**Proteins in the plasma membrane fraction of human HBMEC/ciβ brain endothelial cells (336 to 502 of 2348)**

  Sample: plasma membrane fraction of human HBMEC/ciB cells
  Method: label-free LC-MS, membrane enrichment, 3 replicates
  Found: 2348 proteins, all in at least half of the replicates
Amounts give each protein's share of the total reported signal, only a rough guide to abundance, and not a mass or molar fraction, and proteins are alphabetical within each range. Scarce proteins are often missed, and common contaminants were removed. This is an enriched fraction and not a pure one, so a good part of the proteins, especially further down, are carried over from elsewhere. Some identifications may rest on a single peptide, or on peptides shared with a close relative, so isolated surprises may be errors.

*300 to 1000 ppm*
  Palmitoyl-protein thioesterase ABHD10, mitochondrial (ABHD10) [Q9NUJ1]: usual location: mitochondrion
  Complex I assembly factor ACAD9, mitochondrial (ACAD9) [Q9H845]: usual location: mitochondrion
  Acyl-coenzyme A thioesterase 9, mitochondrial (ACOT9) [Q9Y305]: usual location: mitochondrion
  Fatty acid CoA ligase Acsl3 (ACSL3) [O95573]: usual location: mitochondrion and peroxisome
  Long-chain-fatty-acid--CoA ligase 4 (ACSL4) [O60488]: usual location: mitochondrion and peroxisome
  Disintegrin and metalloproteinase domain-containing protein 9 (ADAM9) [Q13443]: usual location: cell membrane and secreted
  Apoptosis-inducing factor 1, mitochondrial (AIFM1) [O95831]: usual location: mitochondrion and cytoplasm
  Adenylate kinase 2, mitochondrial (AK2) [P54819]: usual location: mitochondrion
  GTP:AMP phosphotransferase AK3, mitochondrial (AK3) [Q9UIJ7]: usual location: mitochondrion
  AP-2 complex subunit alpha-2 (AP2A2) [O94973]: usual location: cell membrane and membrane
  AP-2 complex subunit mu (AP2M1) [Q96CW1]: usual location: cell membrane and membrane
  Adipocyte plasma membrane-associated protein (APMAP) [Q9HDC9]: usual location: membrane
  Actin-related protein 2/3 complex subunit 2 (ARPC2) [O15144]: usual location: cytoplasm and cytoskeleton
  Actin-related protein 2/3 complex subunit 4 (ARPC4) [P59998]: usual location: cytoplasm and cytoskeleton
  Plasma membrane calcium-transporting ATPase 1 (ATP2B1) [P20020]: usual location: cell membrane and basolateral cell membrane
  ATP synthase F(0) complex subunit f, mitochondrial (ATP5MF) [P56134]: usual location: mitochondrion
  V-type proton ATPase 116 kDa subunit a 1 (ATP6V0A1) [Q93050]: usual location: cytoplasmic vesicle and clathrin-coated vesicle membrane
  B-cell receptor-associated protein 31 (BCAP31) [P51572]: usual location: endoplasmic reticulum
  Calcyclin-binding protein (CACYBP) [Q9HB71]: usual location: nucleus and cytoplasm
  Cullin-associated NEDD8-dissociated protein 1 (CAND1) [Q86VP6]: usual location: cytoplasm and nucleus
  Catalase (CAT) [P04040]: usual location: peroxisome
  T-complex protein 1 subunit eta (CCT7) [Q99832]: usual location: cytoplasm
  CD276 antigen (CD276) [Q5ZPR3]: usual location: membrane
  MICOS complex subunit MIC19 (CHCHD3) [Q9NX63]: usual location: mitochondrion and cytoplasm
  Calcineurin B homologous protein 1 (CHP1) [Q99653]: usual location: nucleus and cytoplasm
  Claudin-11 (CLDN11) [O75508]: usual location: cell junction and tight junction
  Chloride intracellular channel protein 1 (CLIC1) [O00299]: usual location: nucleus and cytoplasm
  Chloride intracellular channel protein 4 (CLIC4) [Q9Y696]: usual location: cytoplasm and cytoskeleton
  Clathrin light chain A (CLTA) [P09496]: usual location: cytoplasmic vesicle membrane and membrane
  2',3'-cyclic-nucleotide 3'-phosphodiesterase (CNP) [P09543]: usual location: membrane and melanosome
  Coatomer subunit alpha (COPA) [P53621]: usual location: cytoplasm and Golgi
  Cytochrome c oxidase subunit 6B1 (COX6B1) [P14854]: usual location: mitochondrion
  Cytochrome c oxidase subunit 7A2, mitochondrial (COX7A2) [P14406]: usual location: mitochondrion
  Carnitine O-palmitoyltransferase 1, liver isoform (CPT1A) [P50416]: usual location: mitochondrion
  Cysteine-rich protein 2 (CRIP2) [P52943]
  Exportin-2 (CSE1L) [P55060]: usual location: cytoplasm and nucleus
  Cysteine and glycine-rich protein 1 (CSRP1) [P21291]: usual location: nucleus
  Lysosomal protective protein (CTSA) [P10619]: usual location: lysosome
  Cytoplasmic FMR1-interacting protein 1 (CYFIP1) [Q7L576]: usual location: cytoplasm and perinuclear region
  Dolichyl-diphosphooligosaccharide--protein glycosyltransferase subunit DAD1 (DAD1) [P61803]: usual location: endoplasmic reticulum
  ATP-dependent RNA helicase DDX3X (DDX3X) [O00571]: usual location: cell membrane and nucleus
  2,4-dienoyl-CoA reductase [(3E)-enoyl-CoA-producing], mitochondrial (DECR1) [Q16698]: usual location: mitochondrion
  Dihydrolipoyllysine-residue acetyltransferase component of pyruvate dehydrogenase complex, mitochondrial (DLAT) [P10515]: usual location: mitochondrion
  Elongation factor 1-delta (EEF1D) [P29692]: usual location: nucleus
  EH domain-containing protein 4 (EHD4) [Q9H223]: usual location: early endosome membrane and recycling endosome membrane
  Eukaryotic initiation factor 4A-I (EIF4A1) [P60842]: usual location: cytoplasm and perinuclear region
  Band 4.1-like protein 2 (EPB41L2) [O43491]: usual location: cytoplasm and cytoskeleton
  Epoxide hydrolase 1 (EPHX1) [P07099]: usual location: microsome membrane and endoplasmic reticulum
  Endoplasmic reticulum aminopeptidase 1 (ERAP1) [Q9NZ08]: usual location: endoplasmic reticulum
  Ezrin (EZR) [P15311]: usual location: apical cell membrane and cell projection
  Elongation factor G, mitochondrial (GFM1) [Q96RP9]: usual location: mitochondrion
  Beta-galactosidase (GLB1) [P16278]: usual location: lysosome and cytoplasm
  Guanine nucleotide-binding protein subunit alpha-13 (GNA13) [Q14344]: usual location: cell membrane and melanosome
  Guanine nucleotide-binding protein G(i) subunit alpha-1 (GNAI1) [P63096]: usual location: nucleus and cytoplasm
  Guanine nucleotide-binding protein G(i) subunit alpha-3 (GNAI3) [P08754]: usual location: cytoplasm and cell membrane
  N-acetylglucosamine-6-sulfatase (GNS) [P15586]: usual location: lysosome
  Glutathione S-transferase P (GSTP1) [P09211]: usual location: cytoplasm and mitochondrion
  Histone H4 (H4C1) [P62805]: usual location: nucleus and chromosome
  Very-long-chain (3R)-3-hydroxyacyl-CoA dehydratase 3 (HACD3) [Q9P035]: usual location: endoplasmic reticulum
  HLA class I histocompatibility antigen, C alpha chain (HLA-C) [P10321]: usual location: cell membrane and endoplasmic reticulum
  Putative HLA class I histocompatibility antigen, alpha chain H (HLA-H) [P01893]: usual location: cell membrane
  Signal peptide peptidase (HM13) [Q8TCT9]: usual location: endoplasmic reticulum and membrane
  High mobility group protein B1 (HMGB1) [P09429]: usual location: nucleus and chromosome
  Heterogeneous nuclear ribonucleoprotein M (HNRNPM) [P52272]: usual location: nucleus and nucleolus
  Hippocalcin-like protein 1 (HPCAL1) [P37235]: usual location: membrane
  Isoleucine--tRNA ligase, cytoplasmic (IARS1) [P41252]: usual location: cytoplasm and cytosol
  Isocitrate dehydrogenase [NAD] subunit alpha, mitochondrial (IDH3A) [P50213]: usual location: mitochondrion
  2-hydroxyacyl-CoA lyase 2 (ILVBL) [A1L0T0]: usual location: endoplasmic reticulum
  Integrin beta-3 (ITGB3) [P05106]: usual location: cell membrane and cell projection
  Importin subunit beta-1 (KPNB1) [Q14974]: usual location: cytoplasm and nucleus
  Laminin subunit beta-1 (LAMB1) [P07942]: usual location: secreted and extracellular space
  Lysosome-associated membrane glycoprotein 2 (LAMP2) [P13473]: usual location: lysosome and endosome membrane
  Ragulator complex protein LAMTOR1 (LAMTOR1) [Q6IAA8]: usual location: lysosome and late endosome membrane
  Cytosol aminopeptidase (LAP3) [P28838]: usual location: cytoplasm
  Galectin-9 (LGALS9) [O00182]: usual location: cytoplasm and nucleus
  Protein ERGIC-53 (LMAN1) [P49257]: usual location: endoplasmic reticulum and Golgi
  Volume-regulated anion channel subunit LRRC8A (LRRC8A) [Q8IWT6]: usual location: cell membrane and lysosome
  Membrane-bound acylglycerophosphatidylinositol O-acyltransferase MBOAT7 (MBOAT7) [Q96N66]: usual location: endoplasmic reticulum
  NAD-dependent malic enzyme, mitochondrial (ME2) [P23368]: usual location: mitochondrion
  Matrix metalloproteinase-14 (MMP14) [P50281]: usual location: cell membrane and melanosome
  Myeloid-associated differentiation marker (MYADM) [Q96S97]: usual location: membrane
  Unconventional myosin-VI (MYO6) [Q9UM54]: usual location: Golgi and nucleus
  Cytochrome c oxidase subunit NDUFA4 (NDUFA4) [O00483]: usual location: mitochondrion
  NADH-ubiquinone oxidoreductase 75 kDa subunit, mitochondrial (NDUFS1) [P28331]: usual location: mitochondrion
  Nectin-2 (NECTIN2) [Q92692]: usual location: cell membrane
  Nucleoside diphosphate kinase B (NME2) [P22392]: usual location: cytoplasm and cell projection
  NAD(P) transhydrogenase, mitochondrial (NNT) [Q13423]: usual location: mitochondrion
  Nitric oxide synthase 3 (NOS3) [P29474]: usual location: cell membrane and membrane
  Neuropilin-1 (NRP1) [O14786]: usual location: secreted and mitochondrion
  2'-5'-oligoadenylate synthase 2 (OAS2) [P29728]: usual location: cytoplasm and perinuclear region
  Poly(rC)-binding protein 2 (PCBP2) [Q15366]: usual location: nucleus and cytoplasm
  Programmed cell death protein 6 (PDCD6) [O75340]: usual location: endoplasmic reticulum and cytoplasmic vesicle
  Programmed cell death 6-interacting protein (PDCD6IP) [Q8WUM4]: usual location: cytoplasm and cytosol
  Pyruvate dehydrogenase E1 component subunit alpha, somatic form, mitochondrial (PDHA1) [P08559]: usual location: mitochondrion
  Pyruvate dehydrogenase E1 component subunit beta, mitochondrial (PDHB) [P11177]: usual location: mitochondrion
  Protein disulfide-isomerase A5 (PDIA5) [Q14554]: usual location: endoplasmic reticulum
  PDZ and LIM domain protein 1 (PDLIM1) [O00151]: usual location: cytoplasm and cytoskeleton
  ATP-dependent 6-phosphofructokinase, platelet type (PFKP) [Q01813]: usual location: cytoplasm
  6-phosphogluconate dehydrogenase, decarboxylating (PGD) [P52209]: usual location: cytoplasm
  Membrane-associated progesterone receptor component 2 (PGRMC2) [O15173]: usual location: membrane and nucleus
  Phosphatidylinositol-binding clathrin assembly protein (PICALM) [Q13492]: usual location: cell membrane and membrane
  Serine/threonine-protein phosphatase 2A 65 kDa regulatory subunit A alpha isoform (PPP2R1A) [P30153]: usual location: cytoplasm and nucleus
  Peroxiredoxin-2 (PRDX2) [P32119]: usual location: cytoplasm
  Peroxiredoxin-4 (PRDX4) [Q13162]: usual location: cytoplasm and endoplasmic reticulum
  Peroxiredoxin-6 (PRDX6) [P30041]: usual location: cytoplasm and lysosome
  Polypyrimidine tract-binding protein 1 (PTBP1) [P26599]: usual location: nucleus
  Prostaglandin E synthase 3 (PTGES3) [Q15185]: usual location: cytoplasm
  Pituitary tumor-transforming gene 1 protein-interacting protein (PTTG1IP) [P53801]: usual location: membrane and cytoplasm
  Ras-related protein Rab-10 (RAB10) [P61026]: usual location: cytoplasmic vesicle membrane and Golgi
  Ras-related protein Rab-14 (RAB14) [P61106]: usual location: recycling endosome and early endosome membrane
  Ras-related protein Rab-32 (RAB32) [Q13637]: usual location: mitochondrion and cytoplasmic vesicle
  Ras-related protein Rab-34 (RAB34) [Q9BZG1]: usual location: cytoplasm and Golgi
  Ras-related protein Rab-6A (RAB6A) [P20340]: usual location: Golgi and cytoplasmic vesicle
  GTP-binding nuclear protein Ran (RAN) [P62826]: usual location: nucleus and cytoplasm
  Receptor expression-enhancing protein 5 (REEP5) [Q00765]: usual location: endoplasmic reticulum and sarcoplasmic reticulum membrane
  Rho-related GTP-binding protein RhoG (RHOG) [P84095]: usual location: cell membrane
  Protein XRP2 (RP2) [O75695]: usual location: cell membrane and cell projection
  Large ribosomal subunit protein uL1 (RPL10A) [P62906]: usual location: cytoplasm
  Large ribosomal subunit protein uL22 (RPL17) [P18621]: usual location: cytoplasm
  Large ribosomal subunit protein eL18 (RPL18) [Q07020]: usual location: cytoplasm and cytosol
  Large ribosomal subunit protein eL20 (RPL18A) [Q02543]: usual location: cytoplasm
  Large ribosomal subunit protein eL22 (RPL22) [P35268]: usual location: cytoplasm
  Large ribosomal subunit protein uL3 (RPL3) [P39023]: usual location: nucleus and nucleolus
  Large ribosomal subunit protein eL31 (RPL31) [P62899]: usual location: cytoplasm
  Large ribosomal subunit protein uL18 (RPL5) [P46777]: usual location: cytoplasm and nucleus
  Small ribosomal subunit protein eS12 (RPS12) [P25398]: usual location: cytoplasm and nucleus
  Small ribosomal subunit protein uS15 (RPS13) [P62277]: usual location: cytoplasm and nucleus
  Small ribosomal subunit protein uS5 (RPS2) [P15880]: usual location: cytoplasm and nucleus
  Small ribosomal subunit protein eS1 (RPS3A) [P61247]: usual location: cytoplasm and nucleus
  Small ribosomal subunit protein eS4, X isoform (RPS4X) [P62701]: usual location: cytoplasm and nucleus
  Small ribosomal subunit protein uS7 (RPS5) [P46782]: usual location: cytoplasm and nucleus
  Vesicle-trafficking protein SEC22b (SEC22B) [O75396]: usual location: endoplasmic reticulum and Golgi
  Septin-2 (SEPTIN2) [Q15019]: usual location: cytoplasm and cytoskeleton
  Septin-7 (SEPTIN7) [Q16181]: usual location: cytoplasm and chromosome
  Protein SET (SET) [Q01105]: usual location: cytoplasm and cytosol
  Sideroflexin-1 (SFXN1) [Q9H9B4]: usual location: mitochondrion
  Equilibrative nucleoside transporter 1 (SLC29A1) [Q99808]: usual location: basolateral cell membrane and apical cell membrane
  Superoxide dismutase [Cu-Zn] (SOD1) [P00441]: usual location: cytoplasm and nucleus
  Sequestosome-1 (SQSTM1) [Q13501]: usual location: cytoplasmic vesicle and autophagosome
  Signal recognition particle receptor subunit beta (SRPRB) [Q9Y5M8]: usual location: endoplasmic reticulum
  Translocon-associated protein subunit delta (SSR4) [P51571]: usual location: endoplasmic reticulum
  Stress-induced-phosphoprotein 1 (STIP1) [P31948]: usual location: cytoplasm and nucleus
  Stathmin (STMN1) [P16949]: usual location: cytoplasm and cytoskeleton
  Dolichyl-diphosphooligosaccharide--protein glycosyltransferase subunit STT3A (STT3A) [P46977]: usual location: endoplasmic reticulum
  Syntaxin-7 (STX7) [O15400]: usual location: early endosome membrane
  Succinate--CoA ligase [GDP-forming] subunit beta, mitochondrial (SUCLG2) [Q96I99]: usual location: mitochondrion
  Surfeit locus protein 4 (SURF4) [O15260]: usual location: endoplasmic reticulum and Golgi
  Synaptophysin-like protein 1 (SYPL1) [Q16563]: usual location: cytoplasmic vesicle membrane and melanosome
  Mitochondrial import inner membrane translocase subunit TIM44 (TIMM44) [O43615]: usual location: mitochondrion
  Transmembrane 9 superfamily member 2 (TM9SF2) [Q99805]: usual location: endosome membrane and Golgi
  Transmembrane 9 superfamily member 3 (TM9SF3) [Q9HD45]: usual location: membrane
  Transmembrane emp24 domain-containing protein 10 (TMED10) [P49755]: usual location: endoplasmic reticulum and Golgi
  Protein disulfide-isomerase TMX3 (TMX3) [Q96JJ7]: usual location: endoplasmic reticulum
  Mitochondrial import receptor subunit TOM70 (TOMM70) [O94826]: usual location: mitochondrion
  Tropomyosin alpha-4 chain (TPM4) [P67936]: usual location: cytoplasm and cytoskeleton
  Tubulin beta-4B chain (TUBB4B) [P68371]: usual location: cytoplasm and cytoskeleton
  Tubulin beta-6 chain (TUBB6) [Q9BUF5]: usual location: cytoplasm and cytoskeleton
  Ubiquitin carboxyl-terminal hydrolase isozyme L1 (UCHL1) [P09936]: usual location: cytoplasm and endoplasmic reticulum
  UDP-glucose:glycoprotein glucosyltransferase 1 (UGGT1) [Q9NYU2]: usual location: endoplasmic reticulum
  Vesicle-associated membrane protein-associated protein A (VAPA) [Q9P0L0]: usual location: endoplasmic reticulum and cell membrane
  Vinculin (VCL) [P18206]: usual location: cell membrane and cell junction
  Vacuolar protein sorting-associated protein 35 (VPS35) [Q96QK1]: usual location: cytoplasm and membrane
  X-ray repair cross-complementing protein 5 (XRCC5) [P13010]: usual location: nucleus and nucleolus
  X-ray repair cross-complementing protein 6 (XRCC6) [P12956]: usual location: nucleus and chromosome
  Tyrosine-protein kinase Yes (YES1) [P07947]: usual location: cell membrane and cytoplasm
  14-3-3 protein beta/alpha (YWHAB) [P31946]: usual location: cytoplasm and melanosome
  14-3-3 protein theta (YWHAQ) [P27348]: usual location: cytoplasm